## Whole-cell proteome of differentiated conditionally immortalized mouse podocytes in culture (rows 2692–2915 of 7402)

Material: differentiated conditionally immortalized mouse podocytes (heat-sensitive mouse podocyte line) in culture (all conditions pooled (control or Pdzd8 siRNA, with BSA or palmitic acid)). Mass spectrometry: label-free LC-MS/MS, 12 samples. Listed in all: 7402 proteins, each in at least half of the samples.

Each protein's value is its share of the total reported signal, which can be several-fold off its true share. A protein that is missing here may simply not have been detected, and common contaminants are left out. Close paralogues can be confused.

Larp7 (La-related protein 7): 31 ppm; Bpnt2 (Golgi-resident adenosine 3',5'-bisphosphate 3'-phosphatase): 31 ppm; B3gat3 (Galactosylgalactosylxylosylprotein 3-beta-glucuronosyltransferase 3): 31 ppm; Nck2 (Cytoplasmic protein NCK2): 31 ppm; Rnf40 (E3 ubiquitin-protein ligase BRE1B): 31 ppm; Rbm4 (RNA-binding protein 4): 31 ppm; Abhd14b (Putative protein-lysine deacylase ABHD14B): 31 ppm; Itpr3 (Inositol 1,4,5-trisphosphate-gated calcium channel ITPR3): 31 ppm; Arfgap1 (ADP-ribosylation factor GTPase-activating protein 1): 31 ppm; Lrrc1 (Leucine-rich repeat-containing protein 1): 31 ppm; Stx7 (Syntaxin-7): 31 ppm; Wdr7 (WD repeat-containing protein 7): 31 ppm; Slc12a9 (Solute carrier family 12 member 9): 31 ppm; Vcpip1 (Deubiquitinating protein VCPIP1): 31 ppm.
Tubb2b (Tubulin beta-2B chain): 31 ppm; Gprc5a (Retinoic acid-induced protein 3): 31 ppm; Zmat3 (Zinc finger matrin-type protein 3): 31 ppm; Abracl (Costars family protein ABRACL): 31 ppm; Sdf2l1 (Stromal cell-derived factor 2-like protein 1): 31 ppm; Fth1 (Ferritin heavy chain): 31 ppm; Evl (Ena/VASP-like protein): 31 ppm; Tm9sf2 (Transmembrane 9 superfamily member 2): 31 ppm; Stag2 (Cohesin subunit SA-2): 31 ppm; Prkcd (Protein kinase C delta type): 30 ppm; Aaas (Aladin): 30 ppm; Ca5b (Carbonic anhydrase 5B, mitochondrial): 30 ppm; Pla2g4a (Cytosolic phospholipase A2): 30 ppm; Tpst2 (Protein-tyrosine sulfotransferase 2): 30 ppm.
Frk (Tyrosine-protein kinase FRK): 30 ppm; Trim2 (Tripartite motif-containing protein 2): 30 ppm; Cog7 (Conserved oligomeric Golgi complex subunit 7): 30 ppm; Llgl1 (Lethal(2) giant larvae protein homolog 1): 30 ppm; Dnmt3a (DNA (cytosine-5)-methyltransferase 3A): 30 ppm; Nrg1 (Pro-neuregulin-1, membrane-bound isoform): 30 ppm; Bckdhb (2-oxoisovalerate dehydrogenase subunit beta, mitochondrial): 30 ppm; Ilkap (Integrin-linked kinase-associated serine/threonine phosphatase 2C): 30 ppm; Slc38a10 (Solute carrier family 38 member 10): 30 ppm; Gpt2 (Alanine aminotransferase 2): 30 ppm; Cstf1 (Cleavage stimulation factor subunit 1): 30 ppm; Extl2 (Exostosin-like 2): 30 ppm; Cst3 (Cystatin-C): 30 ppm; Ermp1 (Endoplasmic reticulum metallopeptidase 1): 30 ppm.
Nectin1 (Nectin-1): 30 ppm; Brd4 (Bromodomain-containing protein 4): 30 ppm; Limd1 (LIM domain-containing protein 1): 30 ppm; Vps50 (Syndetin): 30 ppm; Tbc1d22a (TBC1 domain family member 22A): 30 ppm; Acsf3 (Malonate--CoA ligase ACSF3, mitochondrial): 30 ppm; Snx3 (Sorting nexin-3): 30 ppm; Cyfip2 (Cytoplasmic FMR1-interacting protein 2): 30 ppm; Babam2 (BRISC and BRCA1-A complex member 2): 30 ppm; Uchl3 (Ubiquitin carboxyl-terminal hydrolase isozyme L3): 30 ppm; Efemp2 (EGF-containing fibulin-like extracellular matrix protein 2): 30 ppm; Slc38a7 (Sodium-coupled neutral amino acid transporter 7): 30 ppm; Atp5mf (ATP synthase F(0) complex subunit f, mitochondrial): 30 ppm; Epb41l1 (Band 4.1-like protein 1): 30 ppm.
Sec24a (Protein transport protein Sec24A): 30 ppm; Bccip (BRCA2 and CDKN1A-interacting protein): 30 ppm; Tor1b (Torsin-1B): 30 ppm; Msra (Mitochondrial peptide methionine sulfoxide reductase): 30 ppm; Tmem9b (Transmembrane protein 9B): 30 ppm; Prmt3 (Protein arginine N-methyltransferase 3): 30 ppm; Dcaf5 (DDB1- and CUL4-associated factor 5): 30 ppm; Slc6a6 (Sodium- and chloride-dependent taurine transporter): 30 ppm; Exosc8 (Exosome complex component RRP43): 30 ppm; Pik3r2 (Phosphatidylinositol 3-kinase regulatory subunit beta): 30 ppm; Rps6ka3 (Ribosomal protein S6 kinase alpha-3): 30 ppm; Tbc1d17 (TBC1 domain family member 17): 30 ppm; Bag2 (BAG family molecular chaperone regulator 2): 30 ppm; Eif2ak3 (Eukaryotic translation initiation factor 2-alpha kinase 3): 30 ppm.
Osbpl8 (Oxysterol-binding protein-related protein 8): 30 ppm; Gmfb (Glia maturation factor beta): 30 ppm; Adgrl1 (Adhesion G protein-coupled receptor L1): 30 ppm; Plekha7 (Pleckstrin homology domain-containing family A member 7): 29 ppm; Nmd3 (60S ribosomal export protein NMD3): 29 ppm; Sdf2 (Stromal cell-derived factor 2): 29 ppm; Hdac7 (Histone deacetylase 7): 29 ppm; Mcm2 (DNA replication licensing factor MCM2): 29 ppm; Pafah2 (Platelet-activating factor acetylhydrolase 2, cytoplasmic): 29 ppm; Vps53 (Vacuolar protein sorting-associated protein 53 homolog): 29 ppm; Tsc22d4 (TSC22 domain family protein 4): 29 ppm; Atox1 (Copper transport protein ATOX1): 29 ppm; Rps6kb1 (Ribosomal protein S6 kinase beta-1): 29 ppm; Pcmt1 (Protein-L-isoaspartate(D-aspartate) O-methyltransferase): 29 ppm.
Cd82 (CD82 antigen): 29 ppm; Rab2a (Ras-related protein Rab-2A): 29 ppm; Sirt2 (NAD-dependent protein deacetylase sirtuin-2): 29 ppm; Ppil4 (Peptidyl-prolyl cis-trans isomerase-like 4): 29 ppm; Thoc5 (THO complex subunit 5 homolog): 29 ppm; Pkp4 (Plakophilin-4): 29 ppm; Spg7 (Mitochondrial inner membrane m-AAA protease component paraplegin): 29 ppm; Ccs (Copper chaperone for superoxide dismutase): 29 ppm; BC034090 (cDNA sequence BC034090): 29 ppm; Cdk5rap3 (CDK5 regulatory subunit-associated protein 3): 29 ppm; Stk39 (STE20/SPS1-related proline-alanine-rich protein kinase): 29 ppm; Irf3 (Interferon regulatory factor 3): 29 ppm; Phax (Phosphorylated adapter RNA export protein): 29 ppm; Bace1 (Beta-secretase 1): 29 ppm.
Dcaf7 (DDB1- and CUL4-associated factor 7): 29 ppm; Stim1 (Stromal interaction molecule 1): 29 ppm; Akt2 (RAC-beta serine/threonine-protein kinase): 29 ppm; Pip4p2 (Type 2 phosphatidylinositol 4,5-bisphosphate 4-phosphatase): 29 ppm; Proser2 (Proline and serine-rich protein 2): 29 ppm; Gys1 (Glycogen [starch] synthase, muscle): 29 ppm; Ppp1cc (Serine/threonine-protein phosphatase PP1-gamma catalytic subunit): 29 ppm; Agap3 (Arf-GAP with GTPase, ANK repeat and PH domain-containing protein 3): 29 ppm; Arf5 (ADP-ribosylation factor 5): 29 ppm; Dnaja4 (DnaJ homolog subfamily A member 4): 29 ppm; Fam177a1 (Protein FAM177A1): 29 ppm; Slc30a7 (Zinc transporter 7): 29 ppm; Sos1 (Son of sevenless homolog 1): 29 ppm; Mrps9 (Small ribosomal subunit protein uS9m): 29 ppm.
Prkab2 (5'-AMP-activated protein kinase subunit beta-2): 29 ppm; Mcm7 (DNA replication licensing factor MCM7): 29 ppm; Wdr13 (WD repeat-containing protein 13): 29 ppm; Sh2b1 (SH2B adapter protein 1): 29 ppm; Numbl (Numb-like protein): 29 ppm; Abhd16a (Phosphatidylserine lipase ABHD16A): 29 ppm; Stk38l (Serine/threonine-protein kinase 38-like): 29 ppm; Tbk1 (Serine/threonine-protein kinase TBK1): 29 ppm; Abhd4 ((Lyso)-N-acylphosphatidylethanolamine lipase): 29 ppm; Wdr12 (Ribosome biogenesis protein WDR12): 29 ppm; Ndufs3 (NADH dehydrogenase [ubiquinone] iron-sulfur protein 3, mitochondrial): 29 ppm; Selenoo (Protein adenylyltransferase SelO, mitochondrial): 29 ppm; Tradd (Tumor necrosis factor receptor type 1-associated DEATH domain protein): 29 ppm; Ergic3 (Endoplasmic reticulum-Golgi intermediate compartment protein 3): 29 ppm.
Yme1l1 (ATP-dependent zinc metalloprotease YME1L1): 29 ppm; Ostm1 (Osteopetrosis-associated transmembrane protein 1): 28 ppm; Lsg1 (Large subunit GTPase 1 homolog): 28 ppm; Aco1 (Cytoplasmic aconitate hydratase): 28 ppm; Ccdc9 (Coiled-coil domain-containing protein 9): 28 ppm; Chst12 (Carbohydrate sulfotransferase 12): 28 ppm; Cog5 (Conserved oligomeric Golgi complex subunit 5): 28 ppm; Itm2c (Integral membrane protein 2C): 28 ppm; Bax (Apoptosis regulator BAX): 28 ppm; Armc1 (Armadillo repeat-containing protein 1): 28 ppm; Sap30bp (SAP30-binding protein): 28 ppm; RO60 (RNA-binding protein Ro60): 28 ppm; Pcid2 (PCI domain-containing protein 2): 28 ppm; Znf512 (Zinc finger protein 512): 28 ppm.
Ralgapb (Ral GTPase-activating protein subunit beta): 28 ppm; Pi4kb (Phosphatidylinositol 4-kinase beta): 28 ppm; Gatad2a (Transcriptional repressor p66 alpha): 28 ppm; Abca3 (Phospholipid-transporting ATPase ABCA3): 28 ppm; Sik3 (Serine/threonine-protein kinase SIK3): 28 ppm; Bod1l (Biorientation of chromosomes in cell division protein 1-like 1): 28 ppm; Pex1 (Peroxisomal ATPase PEX1): 28 ppm; Micu2 (Calcium uptake protein 2, mitochondrial): 28 ppm; Trmt10c (tRNA methyltransferase 10 homolog C): 28 ppm; Rilpl1 (RILP-like protein 1): 28 ppm; Itgb3 (Integrin beta-3): 28 ppm; Ppp2r1b (Serine/threonine-protein phosphatase 2A 65 kDa regulatory subunit A beta isoform): 28 ppm; Polr1c (DNA-directed RNA polymerases I and III subunit RPAC1): 28 ppm; Pard6b (Partitioning defective 6 homolog beta): 28 ppm.
Ascc1 (Activating signal cointegrator 1 complex subunit 1): 28 ppm; Ctso (Cathepsin O): 28 ppm; Tpbg (Trophoblast glycoprotein): 28 ppm; Cd151 (CD151 antigen): 28 ppm; Nelfb (Negative elongation factor B): 28 ppm; Dip2b (Disco-interacting protein 2 homolog B): 28 ppm; Cd74 (H-2 class II histocompatibility antigen gamma chain): 28 ppm; Stard10 (START domain-containing protein 10): 28 ppm; Trir (Telomerase RNA component interacting RNase): 28 ppm; Ndufb8 (NADH dehydrogenase [ubiquinone] 1 beta subcomplex subunit 8, mitochondrial): 28 ppm; Slc20a2 (Sodium-dependent phosphate transporter 2): 28 ppm; Eif5a (Eukaryotic translation initiation factor 5A-1): 28 ppm; Abca2 (ATP-binding cassette sub-family A member 2): 28 ppm; Phip (PH-interacting protein): 28 ppm.
Pus10 (tRNA pseudouridine synthase Pus10): 28 ppm; Kpna6 (Importin subunit alpha-7): 28 ppm; Adam15 (Disintegrin and metalloproteinase domain-containing protein 15): 28 ppm; Ppil2 (RING-type E3 ubiquitin-protein ligase PPIL2): 28 ppm; Eed (Polycomb protein EED): 28 ppm; Dennd10 (DENN domain-containing protein 10): 28 ppm; Cdipt (CDP-diacylglycerol--inositol 3-phosphatidyltransferase): 28 ppm; Fabp5 (Fatty acid-binding protein 5): 28 ppm; Dnajc11 (DnaJ homolog subfamily C member 11): 28 ppm; Mta1 (Metastasis-associated protein MTA1): 28 ppm; Rps20 (Small ribosomal subunit protein uS10): 27 ppm; Inpp5a (Inositol polyphosphate-5-phosphatase A): 27 ppm; Zdhhc13 (Palmitoyltransferase ZDHHC13): 27 ppm; Rbms1 (RNA-binding motif, single-stranded-interacting protein 1): 27 ppm.
Scly (Selenocysteine lyase): 27 ppm; Anks1a (Ankyrin repeat and SAM domain-containing protein 1A): 27 ppm; Gnpat (Dihydroxyacetone phosphate acyltransferase): 27 ppm; Wdr43 (WD repeat-containing protein 43): 27 ppm; Ppp1r11 (E3 ubiquitin-protein ligase PPP1R11): 27 ppm; Tbce (Tubulin-specific chaperone E): 27 ppm; Ensa (Alpha-endosulfine): 27 ppm; Pld1 (Phospholipase D1): 27 ppm; Rpl28 (Large ribosomal subunit protein eL28): 27 ppm; Nudt12 (NAD-capped RNA hydrolase NUDT12): 27 ppm; Acp6 (Lysophosphatidic acid phosphatase type 6): 27 ppm; Cd59a (CD59A glycoprotein): 27 ppm; Ehd3 (EH domain-containing protein 3): 27 ppm; Ddx41 (Probable ATP-dependent RNA helicase DDX41): 27 ppm.
Stx18 (Syntaxin-18): 27 ppm; Ubap2 (Ubiquitin-associated protein 2): 27 ppm; Psmg1 (Proteasome assembly chaperone 1): 27 ppm; Ocrl (Inositol polyphosphate 5-phosphatase OCRL): 27 ppm; Ube2r2 (Ubiquitin-conjugating enzyme E2 R2): 27 ppm; Nup210 (Nuclear pore membrane glycoprotein 210): 27 ppm; Rdh13 (Retinol dehydrogenase 13): 27 ppm; Zc3h18 (Zinc finger CCCH domain-containing protein 18): 27 ppm; Ddt (D-dopachrome decarboxylase): 27 ppm; Numb (Protein numb homolog): 27 ppm; Kpna3 (Importin subunit alpha-4): 27 ppm; Epb41l5 (Band 4.1-like protein 5): 27 ppm; Pnpt1 (Polyribonucleotide nucleotidyltransferase 1, mitochondrial): 27 ppm; Thoc6 (THO complex subunit 6 homolog): 27 ppm.
Stard3nl (STARD3 N-terminal-like protein): 27 ppm; Stk38 (Serine/threonine-protein kinase 38): 27 ppm; Baiap2 (BAR/IMD domain-containing adapter protein 2): 27 ppm; Sco2 (Protein SCO2 homolog, mitochondrial): 27 ppm; Tmem131 (Transmembrane protein 131): 27 ppm; Dok1 (Docking protein 1): 27 ppm; Mark3 (MAP/microtubule affinity-regulating kinase 3): 27 ppm; Cpne2 (Copine-2): 27 ppm; Cops7a (COP9 signalosome complex subunit 7a): 27 ppm; Uvrag (UV radiation resistance-associated protein): 27 ppm; Adgre5 (Adhesion G protein-coupled receptor E5): 27 ppm; Csnk1e (Casein kinase I isoform epsilon): 27 ppm; Stx8 (Syntaxin-8): 27 ppm; Mlycd (Malonyl-CoA decarboxylase, mitochondrial): 27 ppm.